Title: Mus musculus Septin5 (Septin-5)

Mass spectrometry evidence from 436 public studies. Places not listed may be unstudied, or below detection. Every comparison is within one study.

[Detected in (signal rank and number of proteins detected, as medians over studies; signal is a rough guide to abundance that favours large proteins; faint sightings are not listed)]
• prefrontal cortex  #83 of 5100 (3 studies, 68 to 100)
• frontal cortex  #130 of 4200 (3 studies, 100 to 410)
• hippocampal graft (Homo sapiens with Mus musculus)  #180 of 7600 (1 study)
• motor cortex  #100 of 2100 (1 study)
• cerebral cortex  #170 of 4400 (16 studies, middle half 130 to 250)
• brain  #170 of 4400 (48 studies, middle half 120 to 290)
• hippocampus  #180 of 4200 (45 studies, middle half 150 to 250)
• thalamus  #200 of 5200 (2 studies, 180 to 220)
• striatum  #190 of 4900 (10 studies, middle half 120 to 280)
• cortex  #160 of 2500 (5 studies, 120 to 360)
• hypothalamus  #190 of 3300 (9 studies, middle half 86 to 240)
• corpus callosum  #240 of 5100 (2 studies, 220 to 260)
• medial prefrontal cortex  #170 of 2400 (1 study)
• mixed forebrain culture  #250 of 3300 (1 study)
• cultured hippocampal neurons  #300 of 4400 (1 study)
• hippocampal neurons  #400 of 7300 (2 studies, 370 to 430)
• cortico-hippocampal neurons  #290 of 3800 (1 study)
• nucleus accumbens  #200 of 1700 (4 studies, 150 to 230)
• ventral tegmental area  #300 of 3200 (1 study)
• midbrain  #380 of 5100 (1 study)
• primary neurons  #380 of 5000 (2 studies, 280 to 480)
• cerebellum  #350 of 3500 (12 studies, middle half 270 to 690)
• forebrain  #410 of 4700 (2 studies, 100 to 720)
• brainstem  #420 of 5000 (2 studies, 420 to 430)
• olfactory bulb  #440 of 5200 (2 studies, 280 to 600)
• caudate putamen  #250 of 1500 (1 study)
• Purkinje cells  #340 of 2600 (1 study)
• medial forebrain bundle  #270 of 1500 (1 study)
• inhibitory forebrain neurons  #450 of 3800 (1 study)
• dentate gyrus granule cell layer  #480 of 3700 (1 study)
• circle of Willis  #510 of 4000 (1 study)
• hippocampal CA pyramidal cell layer  #490 of 3800 (1 study)
• spinal cord  #460 of 3300 (6 studies, 220 to 710)
• cortical neurons  #610 of 4900 (9 studies, middle half 520 to 760)
• ventral mesencephalon  #340 of 1500 (1 study)
• cortical neurons (Mus musculus with West Nile virus)  #660 of 4800 (1 study)
• retina  #630 of 4400 (13 studies, middle half 440 to 740)
• suprachiasmatic nucleus  #390 of 1500 (1 study)
• neural retina  #810 of 6200 (2 studies, 460 to 1200)
• NCU10K cells  #630 of 3600 (1 study)
• lung neutrophils  #680 of 4000 (2 studies, 610 to 740)
• calvarial osteoblasts  #810 of 4800 (1 study)
• hippocampal slice culture  #520 of 1800 (1 study)
• bone marrow neutrophils  #800 of 4000 (3 studies, 320 to 1100)
• cerebral microvessels  #610 of 2300 (1 study)
• cortical cultures (Mus musculus with Human alphaherpesvirus 1)  #820 of 4100 (1 study)
• peripheral nerve  #700 of 2900 (1 study)
• GT1-7 cells  #810 of 3700 (1 study)
• cortical cultures  #880 of 4200 (1 study)
• paw skin  #1100 of 6900 (2 studies, 1000 to 1300)
• embryo head  #1200 of 7400 (1 study)
• lung tumor  #1000 of 4400 (1 study)
• jejunum  #1100 of 5400 (3 studies, 1000 to 3500)
• dorsal root ganglion  #1400 of 7900 (3 studies, 1000 to 1500)
• aortic arch  #690 of 1900 (2 studies, 490 to 880)
• thoracic aorta  #1400 of 7900 (1 study)
• astrocytes  #1300 of 6800 (2 studies, 580 to 2100)
• ear dermis  #750 of 2000 (1 study)
• neural progenitor cells  #850 of 2400 (1 study)
• neuroblastoma tumor  #1600 of 8200 (2 studies, 1500 to 1700)
• intestinal organoids  #1200 of 4600 (3 studies, 1000 to 1800)
• small intestine  #1400 of 6000 (2 studies, 1200 to 1600)
• embryonic cerebral cortex  #1400 of 6200 (2 studies, 1100 to 1700)
• NSC-34 cells  #1500 of 6300 (1 study)
• tenocytes  #1500 of 6200 (1 study)
• cochlea  #730 of 1500 (1 study)
• ileum  #1200 of 3800 (2 studies, 1100 to 1300)
• synovial fluid cells  #1100 of 3100 (1 study)
• pericytes  #1400 of 5000 (1 study)
• CLU177 cells  #1200 of 4100 (1 study)
• Neuro-2a cells  #1600 of 6900 (3 studies, 1200 to 2400)
• mesangial cells  #1200 of 3500 (1 study)
• saliva  #1100 of 2700 (1 study)
• C2C12 cells  #1700 of 7200 (1 study)
• cecum  #1300 of 4200 (1 study)
• back skin dermis  #890 of 1900 (1 study)
• embryonic fibroblasts  #1700 of 6400 (22 studies, middle half 1400 to 2200)
• forebrain excitatory neurons  #1400 of 4700 (1 study)
• 3T3-L1 adipocytes  #1200 of 3000 (1 study)
• pancreas  #1900 of 7900 (1 study)
• podocytes  #1800 of 7400 (1 study)
• superior mesenteric artery  #1100 of 2400 (1 study)
• cortical astrocytes  #1800 of 6500 (1 study)
• fibroblasts  #1800 of 6400 (2 studies, 1200 to 2400)
• intestine  #2000 of 7600 (3 studies, 810 to 3300)
• proximal colon  #1800 of 5900 (1 study)
• small intestine epithelium  #1500 of 4200 (2 studies, 1100 to 2000)
• MIN6 cells  #1800 of 5600 (2 studies, 1400 to 2100)
• aorta  #1500 of 4000 (4 studies, 1000 to 2300)
• pancreatic islets  #1900 of 5900 (5 studies, 1500 to 2300)
• large intestine  #2100 of 7300 (1 study)
• aortic root  #1200 of 2400 (1 study)
• skin  #1300 of 2600 (3 studies, 1100 to 2000)
• sciatic nerve  #1900 of 5500 (6 studies, 860 to 2700)
• colon epithelial cells  #2100 of 6800 (3 studies, 1700 to 2400)
• glomeruli  #2500 of 9700 (1 study)
• neocortex  #1800 of 5100 (1 study)
• tendon  #1400 of 3000 (2 studies, 360 to 2400)
• subcutaneous adipose tissue  #2100 of 6200 (2 studies, 1800 to 2300)
• forepaw  #1500 of 3500 (1 study)
• distal colon  #2100 of 6000 (1 study)
• cortical GFP-negative cells  #1800 of 4700 (1 study)
• colon  #1800 of 3900 (9 studies, middle half 1600 to 2300)
• intestinal epithelial cells  #2400 of 7300 (1 study)
• NIH-3T3 cells  #2000 of 4900 (7 studies, 960 to 3300)
• colon (Mus musculus with Citrobacter rodentium)  #2000 of 4700 (1 study)
• blood myeloid cells  #2200 of 6000 (1 study)
• lung fibroblasts  #2500 of 7100 (1 study)
• skin fibroblasts  #2200 of 5400 (1 study)
• visceral adipose tissue  #2600 of 6300 (2 studies)
• brain endothelial cells  #2300 of 4900 (4 studies, 1600 to 3000)
• intestinal crypts  #2100 of 3800 (2 studies, 1800 to 2300)
• Paneth cells  #2300 of 4600 (1 study)
• neural stem cells  #2200 of 4000 (3 studies, 830 to 2400)
• muscle stem cells  #2800 of 6900 (1 study)
• C2C12 myotubes  #2100 of 3700 (4 studies, 1400 to 3700)
• calvaria  #2300 of 4600 (1 study)
• epididymal white adipose tissue  #2700 of 6100 (2 studies, 2000 to 3400)
• forearm bone  #2800 of 6400 (1 study)
• cancer-associated fibroblasts  #2600 of 5500 (1 study)
• spinal cord stem cell cultures  #2500 of 4900 (1 study)
• microglia  #2900 of 6700 (4 studies, 900 to 3800)
• bone marrow  #2800 of 6200 (3 studies, 1700 to 3000)
• stomach  #3200 of 7700 (3 studies, 2400 to 3300)
• back skin  #2200 of 3600 (1 study)
• Hoxb8-derived neutrophils  #2300 of 3900 (1 study)
• mIMCD3 cells  #2700 of 5400 (1 study)
• spinal cord neural stem cells  #2700 of 5400 (1 study)
• heart  #2800 of 5500 (5 studies, 1100 to 4000)
• kidney glomerulus  #3500 of 8800 (1 study)
• liver  #2800 of 5400 (10 studies, middle half 2500 to 3500)
• pelvis  #3000 of 6100 (1 study)
• kidney  #3100 of 6600 (3 studies, 2900 to 4100)
• reprogrammed hepatocytes  #2400 of 3800 (1 study)
• diaphragm  #3000 of 6100 (1 study)
• left atrium  #2900 of 5500 (1 study)
• MutuDC cells  #3200 of 6400 (1 study)
• femur  #3100 of 6200 (1 study)
• brown adipose tissue  #2700 of 4600 (3 studies, 2400 to 3400)
• round spermatids  #3100 of 6100 (2 studies, 1700 to 4600)
• right atrium  #3000 of 5500 (2 studies, 2500 to 3500)
• Paneth cells (Mus musculus with Salmonella enterica)  #2700 of 4600 (1 study)
• gonadal white adipocytes  #3600 of 7600 (1 study)
• lung  #3300 of 6600 (11 studies, middle half 2800 to 4200)
• spleen  #3400 of 6800 (4 studies, 2800 to 4900)
• skeletal muscle  #3100 of 5100 (2 studies, 2300 to 3900)
• primary myoblasts  #3300 of 6000 (1 study)
• small cell lung cancer cells  #3300 of 5700 (1 study)
• colon epithelium (Mus musculus with Citrobacter rodentium)  #3500 of 6300 (1 study)
• right ventricle  #3200 of 5100 (1 study)
• mammary xenograft tumor (Homo sapiens with Mus musculus)  #4000 of 8100 (1 study)
• somites  #3900 of 7500 (1 study)
• gonadal adipose tissue  #3700 of 6400 (1 study)
• subcutaneous white adipose tissue  #3600 of 6100 (3 studies, 3600 to 4000)
• left ventricle  #3300 of 5100 (2 studies, 3200 to 3400)
• ovary  #3900 of 6900 (2 studies, 3300 to 4500)
• anterior presomitic mesoderm  #4100 of 7500 (1 study)
• testis  #4400 of 8500 (4 studies, 3500 to 4700)
• natural killer cells  #3200 of 4600 (1 study)
• bEnd.3 cells  #3800 of 5600 (1 study)
• glomerulus  #4100 of 6300 (3 studies, 1500 to 4700)
• N9 microglia  #4200 of 6300 (1 study)
• MH22a cells  #4300 of 6300 (1 study)
• thymus  #4900 of 8000 (1 study)
• Hepa 1-6 cells  #4900 of 7800 (1 study)
• ML-1 cells  #4800 of 7000 (1 study)
• posterior presomitic mesoderm  #5200 of 7400 (1 study)
• blood progenitor cells  #5700 of 8300 (1 study)

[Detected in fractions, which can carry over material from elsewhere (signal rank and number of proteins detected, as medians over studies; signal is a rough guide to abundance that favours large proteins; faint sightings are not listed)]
• cerebral cortex, synaptic fraction  #48 of 1700 (1 study)
• hippocampus, synaptic membranes  #79 of 2900 (1 study)
• cerebral cortex, synaptosomes  #120 of 6400 (2 studies, 110 to 130)
• hippocampus, P2 membrane fraction  #80 of 2900 (1 study)
• striatum, extracellular vesicles  #49 of 790 (1 study)
• brain, synaptosomes  #80 of 1800 (1 study)
• hippocampus, synaptosomes  #150 of 3900 (4 studies, 68 to 180)
• brain, membranes  #150 of 3900 (3 studies, 130 to 210)
• synaptosomes  #120 of 2300 (2 studies, 100 to 140)
• prefrontal cortex, synaptic membranes  #140 of 3100 (1 study)
• brain, synaptic vesicles  #140 of 3100 (1 study)
• brain, synaptoneurosomes  #180 of 4300 (1 study)
• striatum, crude synaptosomes  #80 of 830 (1 study)
• cerebral cortex, synaptoneurosomes  #220 of 5500 (2 studies, 100 to 330)
• striatum synaptosomes, synaptosomes  #150 of 2500 (1 study)
• inferior colliculus, synaptosome-enriched P2 fraction  #210 of 4700 (1 study)
• hippocampus, FACS-sorted mossy fiber synaptosomes  #160 of 2400 (1 study)
• brain and spinal cord, myelin  #210 of 4400 (1 study)
• forebrain, integral membranes  #140 of 1900 (1 study)
• striatum, synaptosomes  #320 of 7800 (1 study)
• brain, mitochondria  #180 of 2400 (3 studies, 150 to 460)
• cerebral cortex, cytosol  #340 of 8200 (1 study)
• striatum, synaptic membranes  #210 of 2700 (2 studies, 210 to 220)
• cerebellum, synaptic membranes  #240 of 3000 (1 study)
• brain, extracellular vesicles  #230 of 2100 (3 studies, 150 to 520)
• hippocampus, cytosol  #480 of 7800 (1 study)
• striatum, synaptic mitochondria  #200 of 1000 (1 study)
• brain, amyloid plaques  #150 of 610 (1 study)
• tail tendon, soluble fraction  #330 of 2600 (1 study)
• 3T3-J2 fibroblasts, culture medium  #220 of 1100 (1 study)
• hippocampus, soluble fraction  #270 of 1500 (1 study)
• brain microvessels, microvascular fragments  #680 of 9100 (1 study)
• retina, membranes  #480 of 4200 (1 study)
• frontal cortex, synaptosomes  #420 of 2800 (1 study)
• brain, myelin  #330 of 1300 (2 studies, 290 to 370)
• cerebellar neurons, axons  #310 of 1100 (1 study)
• cerebral cortex, synaptic membranes  #340 of 1100 (1 study)
• bone marrow neutrophils, neutrophil extracellular traps  #700 of 4600 (1 study)
• cortical neurons, membranes  #470 of 1900 (1 study)
• spinal cord, insoluble fraction  #710 of 3800 (1 study)
• brain, nucleus  #700 of 3100 (1 study)
• bone marrow neutrophils, neutrophil extracellular traps (Mus musculus with SFTS virus)  #940 of 4200 (1 study)
• cortical cultures, culture medium (Mus musculus with Human alphaherpesvirus 1)  #770 of 2600 (1 study)
• GT1-7 cells, light organelle pellet  #1000 of 3500 (1 study)
• C2C12 cells, cytoplasm  #1400 of 6900 (1 study)
• lung, nuclear extract  #1700 of 7400 (1 study)

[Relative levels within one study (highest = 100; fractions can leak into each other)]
• mesangial cells 100, glomerular endothelial cells 12, podocytes 8
• brain 100, kidney 14, liver 12
• microglia 100, cultured microglia 6
• cerebral cortex 100, hippocampus 71, cerebellum 38
• brain 100, liver 12, kidney 10
• brain 100, small intestine 8, large intestine 8, bone marrow 4, down to spleen 2
• dorsal spinal cord 100, paw skin 44, dorsal root ganglion 29, sciatic nerve 20
• frontal cortex 100, hippocampus 85, striatum 81, olfactory bulb 62, down to cerebellum 42

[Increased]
• trametinib plus nintedanib (3 days) vs untreated — secreted proteins in concentrated culture supernatant of mouse 9091 pancreatic cancer cells — 1.6-fold (n=3)
• trametinib plus nintedanib (7 days) vs untreated — secreted proteins in concentrated culture supernatant of mouse 9091 pancreatic cancer cells — 1.6-fold (n=3)
• 4 weeks vs 1 week of age — brain of C57BL/6J mice — 2.8-fold (n=9)
• 50 nM rapamycin (40 h) vs DMSO in Ctu1 knockout cells — mouse EPP2 pancreatic cancer cells with doxycycline-induced Cas9 — 1.9-fold (n=5)
• 50 nM rapamycin (40 h) vs DMSO in Elp3 knockout cells — mouse EPP2 pancreatic cancer cells with doxycycline-induced Cas9 — 3.9-fold (n=5)
• day 4 neutrophils vs day 0 progenitors, control cells — neutrophils differentiated from mouse Hoxb8 cells for 4 days vs mouse Hoxb8 cell-derived progenitors, before differentiation — quantified only in d4 control (n=3)
• Foxn1 overexpression vs GFP control, both in normoxia — cultured mouse keratinocytes co-cultured with dermal fibroblasts — 1.6-fold
• unilateral ureteral obstruction vs sham operation — kidney of adult mice — 3-fold (n=5)
• liver-specific Uox knockout vs control — kidney of mice with hepatocyte-specific Uox deletion and control mice — 2.1-fold (n=6)
• CCl4 vs olive oil control — liver of male C57BL/6 mice — 2-fold (n=3)
• hepatocyte Tsc1 knockout with RagA GTP vs wild type — livers of adult female mice after 24 h fasting — 1.7-fold (n=4)
• advanced NASH (fibrotic) vs normal — liver of mice — 1.9-fold (n=8)
• bleomycin (21 days) vs PBS, in wild type — lung of adult C57BL/6J mice — 1.3-fold (n=3)
• 32 °C vs 37 °C, both in 350 mOsm/l medium — quiescent primary lung fibroblasts from mice, grown to confluence in culture — 1.4-fold (n=2)
• tirapazamine-resistant subline (kept in 5 µM tirapazamine) vs parental line — mouse MH22a hepatoma cells — 1.8-fold (n=3)
• E15.5 vs E14 — neocortex lysate of CD-1 mice — 1.6-fold (n=3)
• ERK inhibitor (24 h) vs DMSO — primary myoblasts isolated from mouse gastrocnemius muscle and expanded in culture — 2.9-fold (n=3)

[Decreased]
• 5 uM corticosterone (24 h) vs medium control — mouse brain endothelial bEnd.3 cells — 1.6-fold (n=5)
• GATA-2 -77 enhancer mutant vs wild type — FACS-sorted blood progenitor cells from mice — 7.5-fold (n=3)
• insulin glargine vs vehicle, in Atm knockout — cerebellum of adult mice — 2.1-fold (n=3)
• CYLD-deficient vs wild-type, day 4 of reprogramming — mouse embryonic fibroblasts and early iPSC colonies during reprogramming with Yamanaka factors — 1.7-fold (n=3)
• day 3 vs day 0 of reprogramming, wild-type — mouse embryonic fibroblasts and early iPSC colonies during reprogramming with Yamanaka factors — 1.9-fold (n=3)
• Clpp knockout vs control, both with non-targeting siRNA — immortalized mouse embryonic fibroblasts — 1.6-fold (n=3)
• Clpp knockout plus Lonp1 knockdown vs control — immortalized mouse embryonic fibroblasts — 1.7-fold (n=3)
• 4 weeks vs 1 week of age — kidney of C57BL/6J mice — 3.3-fold (n=10)
• AML1-ETO-driven vs MLL-AF9-driven leukemia — leukemia stem cell-enriched GFP+Kit+ bone marrow cells from mice transplanted with LSK cells transduced with an oncogene — 2.2-fold (n=4)
• NPLC0393 vs no NPLC0393, both with CCl4 — liver of male C57BL/6 mice — 1.4-fold (n=3)
• day 21 vs day 7 of osteogenic differentiation — matrix vesicles isolated from extracellular matrix of MC3T3-E1 mouse osteoblast cultures — 1.4-fold (n=3)
• osmotic stress (sucrose 450 mosm/L, 24 h) vs control medium, both mock transfected — mouse embryonic fibroblast (MEF) cells — 2.4-fold (n=5)
• APP NL-G-F knock-in vs wild type, 12 months old — CD11b-positive microglia isolated from cerebrum of mice — 3-fold (n=3)
• valinomycin vs vehicle — mouse NIH-3T3 fibroblasts — quantified only in DMSO control (n=3)
• beta-cell Vps41 knockout vs floxed control — pancreatic islets of female mice — 1.5-fold (n=3)
• glutamatergic neuron-specific Fbxo7 knockout vs wild type — synaptic membrane fraction from striatum of mice — 1.6-fold (n=3)
• corneal abrasion (18 h) vs basal, in Pax6+/- mutant mice — tears of adult female mice — 1.8-fold (n=5)

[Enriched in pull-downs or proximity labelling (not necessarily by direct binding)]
• anti-MYT1L pull-down vs IgG control, in wild-type mice — immunoprecipitates from brain hemispheres of newborn (P0) mice — 160-fold (n=3)
• anti-MYT1L pull-down vs IgG control, in heterozygous Myt1l mutant mice — immunoprecipitates from brain hemispheres of newborn (P0) mice — 220-fold (n=3)
• anti-MYT1L pull-down vs IgG control, in homozygous Myt1l mutant mice — immunoprecipitates from brain hemispheres of newborn (P0) mice — 290-fold (n=3)
• alpha-adducin pull-down vs control IgG — co-immunoprecipitates from cultured mouse hippocampal neurons (DIV 20) — quantified only in adducin bait (n=2)
• AP-2α pull-down vs control IgG — anti-AP-2α pull-downs from embryonic mouse telencephalon (cortex) lysates vs anti-IgG pull-downs from embryonic mouse telencephalon (cortex) lysates — quantified only in AP-2α pull-down (n=5)
• TMEM192-3xHA anti-HA LysoIP vs untagged background, cells expressing human APOE3 — anti-HA lysosome immunoprecipitates from mouse Neuro-2a neuroblastoma cells — 36-fold (n=3)
• Advillin-Cre TurboID vs Cre-negative control, both given biotin water — streptavidin pull-downs from plantar paw skin of adult mice fed biotin water — 4-fold (n=9)
• APEX2 labeling vs APEX2-negative control — streptavidin pull-downs from striatum of adult mice with APEX2 expressed in dopaminergic neurons — 8.9-fold (n=4)

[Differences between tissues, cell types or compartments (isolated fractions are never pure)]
• MDVs vs parental mitochondria, PINK1 wild-type — Mus musculus brain — 6-fold lower (n=3)
• brain capillary fraction vs whole brain lysate — Mus musculus — 4.8-fold lower (n=4)
• isolated brain endothelial cells vs full brain tissue — Mus musculus — 16-fold lower (n=4)
• cerebellum vs hippocampus, males — Mus musculus synaptic membranes — 1.9-fold lower (n=4)
• cerebellum vs frontal cortex — Mus musculus — 2.4-fold lower (n=8)
• GFP-positive interneurons vs GFP-negative cells, both from sham mice — Mus musculus — 3.7-fold higher (n=6)
• dorsal spinal cord vs dorsal root ganglia — Mus musculus — 3.5-fold higher (n=6)
• kidney vs brain — Mus musculus — 7.1-fold lower (n=2)
• kidney vs brain — Mus musculus — 10-fold lower (n=2)
• liver vs brain — Mus musculus — 8.6-fold lower (n=2)
• liver vs brain — Mus musculus — 8.3-fold lower (n=2)
• lung vs liver, ZT10 — Mus musculus nuclear extract — 6.8-fold higher (n=3)
• mesangial cells vs endothelial cells — Mus musculus — 6.3-fold higher (n=5)
• right atrium vs right ventricle — heart tissue of mice — 2.1-fold higher (n=3)
• telencephalon vs cerebellum — Mus musculus — 1.4-fold higher (n=4)

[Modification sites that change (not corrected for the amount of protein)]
• S225 phosphorylation (Q9Z2Q6): dexamethasone vs untreated, both insulin-stimulated — mouse 3T3-L1 adipocytes differentiated in culture — 2.5-fold lower (n=4)
• S225 phosphorylation (Q9Z2Q6): dexamethasone vs untreated, both unstimulated — mouse 3T3-L1 adipocytes differentiated in culture — 2.5-fold lower (n=4)
• S225 phosphorylation (Q9Z2Q6): 32 °C vs 37 °C, both in 350 mOsm/l medium — quiescent primary lung fibroblasts from mice, grown to confluence in culture — 1.5-fold higher (n=2)
• S323+S327+T336 phosphorylation (Q9Z2Q6): TrkC D240A;D242A knock-in vs wild type — cortex of 4-6 week-old mice — 1.3-fold lower (n=4)
• S327 phosphorylation (Q9Z2Q6): dexamethasone vs untreated, both insulin-stimulated — mouse 3T3-L1 adipocytes differentiated in culture — 3-fold lower (n=4)
• S327 phosphorylation (Q9Z2Q6): dexamethasone vs untreated, both unstimulated — mouse 3T3-L1 adipocytes differentiated in culture — 3.7-fold lower (n=4)
• S327 phosphorylation (Q9Z2Q6): 450 mOsm/l medium vs 350 mOsm/l control, both at 37 °C — quiescent primary lung fibroblasts from mice, grown to confluence in culture — 1.5-fold lower (n=2)
• S327 phosphorylation (Q9Z2Q6): 32 °C vs 37 °C, both in 350 mOsm/l medium — quiescent primary lung fibroblasts from mice, grown to confluence in culture — 2.1-fold higher (n=2)
• S327 and/or T336 phosphorylation (Q9Z2Q6): P301S (PS19) tauopathy model vs wild type — brain (anterior left hemisphere) of mice — 2.2-fold higher (n=4)
• S327+T336 phosphorylation (Q9Z2Q6): TrkC D240A;D242A knock-in vs wild type — hippocampus of 4-week-old mice — 1.5-fold higher (n=4)
• T336 phosphorylation (Q9Z2Q6): high KCl (56 mM, 5 min) vs low KCl (5.6 mM, 5 min) — cultured hippocampal neurons from mouse embryos (DIV21) — 2-fold lower (n=4)